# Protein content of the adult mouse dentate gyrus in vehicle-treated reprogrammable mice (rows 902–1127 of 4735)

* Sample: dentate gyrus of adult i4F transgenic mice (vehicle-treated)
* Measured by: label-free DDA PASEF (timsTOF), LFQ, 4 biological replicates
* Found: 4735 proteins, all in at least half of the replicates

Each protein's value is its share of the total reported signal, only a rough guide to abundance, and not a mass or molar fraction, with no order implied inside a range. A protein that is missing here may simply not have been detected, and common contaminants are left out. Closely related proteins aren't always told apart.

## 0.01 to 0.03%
symbol	description
Abr	Active breakpoint cluster region-related protein
Acaa1a/Acaa1b	3-ketoacyl-CoA thiolase A, peroxisomal
Acadl	Long-chain specific acyl-CoA dehydrogenase, mitochondrial
Acat2	Acetyl-CoA acetyltransferase, cytosolic
Acsl3	Fatty acid CoA ligase Acsl3
Acsl6	Long-chain-fatty-acid--CoA ligase
Actn1	Alpha-actinin-1
Add3	Gamma-adducin
Adprh	ADP-ribosylhydrolase ARH1
Aifm1	Apoptosis-inducing factor 1, mitochondrial
Akap5	A-kinase anchor protein 5
Akr1e2	1,5-anhydro-D-fructose reductase
Alyref/Alyref2	THO complex subunit 4
Ap2s1	AP-2 complex subunit sigma
Arfgap1	ADP-ribosylation factor GTPase-activating protein 1
Arpc5	Actin-related protein 2/3 complex subunit 5
Atp6v1g2	V-type proton ATPase subunit G 2
Auh	Methylglutaconyl-CoA hydratase, mitochondrial
Cacnb3	Voltage-dependent L-type calcium channel subunit beta-3
Cadm2	Cell adhesion molecule 2
Camk2g	Calcium/calmodulin-dependent protein kinase type II subunit gamma
Camkk1	Calcium/calmodulin-dependent protein kinase kinase 1
Canx	Calnexin
Carmil3	Capping protein, Arp2/3 and myosin-I linker protein 3
Caskin1	Caskin-1
Cbx3	Chromobox protein homolog 3
Ccsap	Centriole, cilia and spindle-associated protein
Cdc42bpa	Serine/threonine-protein kinase MRCK alpha
Cds2	Phosphatidate cytidylyltransferase 2
Clvs2	Clavesin-2
Cmpk1	UMP-CMP kinase
Cntnap1	Contactin-associated protein 1
Cops3	COP9 signalosome complex subunit 3
Coq8a	Atypical kinase COQ8A, mitochondrial
Coro1a	Coronin-1A
Coro1b	Coronin-1B
Cox7a2	Cytochrome c oxidase subunit 7A2, mitochondrial
Crk	Adapter molecule crk
Crtc1	CREB-regulated transcription coactivator 1
Cse1l	Exportin-2
Csnk2a2	Casein kinase II subunit alpha'
Cul1	Cullin-1
Cyb5r3	NADH-cytochrome b5 reductase 3
Dagla	Diacylglycerol lipase-alpha
Ddah2	Putative hydrolase DDAH2
Ddost	Dolichyl-diphosphooligosaccharide--protein glycosyltransferase 48 kDa subunit
Ddx1	ATP-dependent RNA helicase DDX1
Ddx5	Probable ATP-dependent RNA helicase DDX5
Dgke	Diacylglycerol kinase epsilon
Dhrs1	Dehydrogenase/reductase SDR family member 1
Dhx36	ATP-dependent DNA/RNA helicase DHX36
Diablo	Diablo IAP-binding mitochondrial protein
Dlgap1	Disks large-associated protein 1
Dnajc11	DnaJ homolog subfamily C member 11
Eif1	Eukaryotic translation initiation factor 1
Eif3a	Eukaryotic translation initiation factor 3 subunit A
Eif3d	Eukaryotic translation initiation factor 3 subunit D
Eif3k	Eukaryotic translation initiation factor 3 subunit K
Eif3m	Eukaryotic translation initiation factor 3 subunit M
Eif4g1	Eukaryotic translation initiation factor 4 gamma 1
Elfn2	Protein phosphatase 1 regulatory subunit 29
Eprs1	Bifunctional glutamate/proline--tRNA ligase
Esd	S-formylglutathione hydrolase
F8a1	40-kDa huntingtin-associated protein
Fahd1	Oxaloacetate tautomerase FAHD1, mitochondrial
Fam171b	Protein FAM171B
Fam98b	Protein FAM98B
Farsb	Phenylalanine--tRNA ligase beta subunit
Fat3	Protocadherin Fat 3
Fbxo41	F-box only protein 41
Fech	Ferrochelatase, mitochondrial
Fkbp2	Peptidyl-prolyl cis-trans isomerase FKBP2
Flnb	Filamin-B
Fubp1	Far upstream element-binding protein 1
Fyco1	FYVE and coiled-coil domain-containing protein 1
Gabrg2/Gabrg1	Gamma-aminobutyric acid receptor subunit gamma-2
Gak	Cyclin-G-associated kinase
Gatd1	Glutamine amidotransferase-like class 1 domain-containing protein 1
Gcat	2-amino-3-ketobutyrate coenzyme A ligase, mitochondrial
Gda	Guanine deaminase
Gpr158	Metabotropic glycine receptor
Gpx4	Phospholipid hydroperoxide glutathione peroxidase GPX4
Grhpr	Glyoxylate reductase/hydroxypyruvate reductase
Gsk3a	Glycogen synthase kinase-3 alpha
Guk1	Guanylate kinase
Hars1	Histidine--tRNA ligase, cytoplasmic
Hepacam	Hepatic and glial cell adhesion molecule
Hmgcl	Hydroxymethylglutaryl-CoA lyase, mitochondrial
Hmox2	Heme oxygenase 2
Hnrnpf	Heterogeneous nuclear ribonucleoprotein F
Hnrnpl	Heterogeneous nuclear ribonucleoprotein L
Homer1	Homer protein homolog 1
Hook3	Protein Hook homolog 3
Hsd17b8	(3R)-3-hydroxyacyl-CoA dehydrogenase
Huwe1	E3 ubiquitin-protein ligase HUWE1
Iba57	Iron-sulfur cluster assembly factor IBA57, mitochondrial
Idh1	Isocitrate dehydrogenase [NADP] cytoplasmic
Inpp4a	Inositol polyphosphate-4-phosphatase type I A
Iqsec2	IQ motif and SEC7 domain-containing protein 2
Itpr1	Inositol 1,4,5-trisphosphate-gated calcium channel ITPR1
Kcna1	Potassium voltage-gated channel subfamily A member 1
Kif1a	Kinesin-like protein KIF1A
Kif21a	Kinesin-like protein KIF21A
L2hgdh	L-2-hydroxyglutarate dehydrogenase, mitochondrial
Lamtor1	Ragulator complex protein LAMTOR1
Lancl1	Glutathione S-transferase LANCL1
Lap3	Cytosol aminopeptidase
Lrp1	Prolow-density lipoprotein receptor-related protein 1
Lrpprc	Leucine-rich PPR motif-containing protein, mitochondrial
Lrrc7	Leucine-rich repeat-containing protein 7
Lynx1	Ly-6/neurotoxin-like protein 1
Macrod1	ADP-ribose glycohydrolase MACROD1
Madd	MAP kinase-activating death domain protein
Maoa	Amine oxidase [flavin-containing] A
Map1s	Microtubule-associated protein 1S
Mccc1	Methylcrotonoyl-CoA carboxylase subunit alpha, mitochondrial
Micu1	Calcium uptake protein 1, mitochondrial
Mpi	Mannose-6-phosphate isomerase
Mthfd1	C-1-tetrahydrofolate synthase, cytoplasmic
Mthfd1l	Monofunctional C1-tetrahydrofolate synthase, mitochondrial
Mtpn	Myotrophin
Myh9	Myosin-9
Naxd	ATP-dependent (S)-NAD(P)H-hydrate dehydratase
Naxe	NAD(P)H-hydrate epimerase
Nckipsd	NCK-interacting protein with SH3 domain
Ndrg1	Protein NDRG1
Ndufs4	NADH dehydrogenase [ubiquinone] iron-sulfur protein 4, mitochondrial
Nedd4l	E3 ubiquitin-protein ligase NEDD4-like
Nlgn2	Neuroligin-2
Nol3	Nucleolar protein 3
Nono	Non-POU domain-containing octamer-binding protein
Nptxr	Neuronal pentraxin receptor
Nsfl1c	NSFL1 cofactor p47
Numbl	Numb-like protein
Ola1	Obg-like ATPase 1
Pacs1	Phosphofurin acidic cluster sorting protein 1
Pak2	Serine/threonine-protein kinase PAK 2
Pals1	Protein PALS1
Pals2	Protein PALS2
Pcdhb9	Protocadherin beta 9
Pde2a	cGMP-dependent 3',5'-cyclic phosphodiesterase
Pex5l	PEX5-related protein
Pgd	6-phosphogluconate dehydrogenase, decarboxylating
Pgm1	Phosphoglucomutase-1
Pi4ka	Phosphatidylinositol 4-kinase alpha
Pip5k1c	Phosphatidylinositol 4-phosphate 5-kinase type-1 gamma
Pitpnc1	Cytoplasmic phosphatidylinositol transfer protein 1
Pkia	cAMP-dependent protein kinase inhibitor alpha
Plpp3	Phospholipid phosphatase 3
Ppib	Peptidyl-prolyl cis-trans isomerase B
Ppm1h	Protein phosphatase 1H
Ppme1	Protein phosphatase methylesterase 1
Ppp1cc	Serine/threonine-protein phosphatase PP1-gamma catalytic subunit
Ppp1r1b	Protein phosphatase 1 regulatory subunit 1B
Ppp1r9b	Neurabin-2
Ppp2r2a	Serine/threonine-protein phosphatase 2A 55 kDa regulatory subunit B alpha isoform
Ppp5c	Serine/threonine-protein phosphatase 5
Prkar1a	cAMP-dependent protein kinase type I-alpha regulatory subunit
Prnp	Major prion protein
Psap	Prosaposin
Psmc1	26S proteasome regulatory subunit 4
Psmc6	26S proteasome regulatory subunit 10B
Psmd9	26S proteasome non-ATPase regulatory subunit 9
Ptms	Parathymosin
Puf60	Poly(U)-binding-splicing factor PUF60
Rab21	Ras-related protein Rab-21
Rangap1	Ran GTPase-activating protein 1
Rars1	Arginine--tRNA ligase, cytoplasmic
Rasal1	RasGAP-activating-like protein 1
Rasgrf1	Ras-specific guanine nucleotide-releasing factor 1
Rbm3	RNA-binding protein 3
Rgs17	Regulator of G-protein signaling 17
Rmdn3	Regulator of microtubule dynamics protein 3
Rpl28	Large ribosomal subunit protein eL28
Rps14	Small ribosomal subunit protein uS11
Rps26	Small ribosomal subunit protein eS26
Rtn1	Reticulon-1
Rusc1	AP-4 complex accessory subunit RUSC1
Ruvbl2	RuvB-like 2
Scamp4	Secretory carrier-associated membrane protein 4
Sccpdh	Saccharopine dehydrogenase-like oxidoreductase
Scp2	Sterol carrier protein 2
Scrn1	Secernin-1
Sdr39u1	Epimerase family protein SDR39U1
Sec13	Protein SEC13 homolog
Sf1	Splicing factor 1
Shank1	SH3 and multiple ankyrin repeat domains protein 1
Shank3	SH3 and multiple ankyrin repeat domains protein 3
Shisa6	Protein shisa-6
Slc25a23	Mitochondrial adenyl nucleotide antiporter SLC25A23
Slc25a42	Mitochondrial coenzyme A transporter SLC25A42
Slc6a11	Sodium- and chloride-dependent GABA transporter 3
Snx1	Sorting nexin-1
Snx2	Sorting nexin-2
Spcs2	Signal peptidase complex subunit 2
Spryd7	SPRY domain-containing protein 7
Strn	Striatin
Stx12	Syntaxin-12
Stx5	Syntaxin-5
Stxbp5	Syntaxin-binding protein 5
Syncrip	Heterogeneous nuclear ribonucleoprotein Q
Synpo	Synaptopodin
Tada2a	Transcriptional adapter 2-alpha
Tbc1d24	TBC1 domain family member 24
Timm13	Mitochondrial import inner membrane translocase subunit Tim13
Tmod1	Tropomodulin-1
Tnik	Traf2 and NCK-interacting protein kinase
Tnks1bp1	182 kDa tankyrase-1-binding protein
Tppp3	Tubulin polymerization-promoting protein family member 3
Trap1	Heat shock protein 75 kDa, mitochondrial
Trim2	Tripartite motif-containing protein 2
Trmt112	Multifunctional methyltransferase subunit TRM112-like protein
Trpc4ap	Short transient receptor potential channel 4-associated protein
Txn2	Thioredoxin, mitochondrial
U2af1	Splicing factor U2AF 35 kDa subunit
Uba3	NEDD8-activating enzyme E1 catalytic subunit
Ubr4	E3 ubiquitin-protein ligase UBR4
Uqcr10	Cytochrome b-c1 complex subunit 9
Vapb	Vesicle-associated membrane protein-associated protein B
Vcan	Versican core protein
Vwa8	von Willebrand factor A domain-containing protein 8
Wasf3	Actin-binding protein WASF3
Wdr1	WD repeat-containing protein 1
Wdr13	WD repeat-containing protein 13
Wdr77	Methylosome protein WDR77
Xpo1	Exportin-1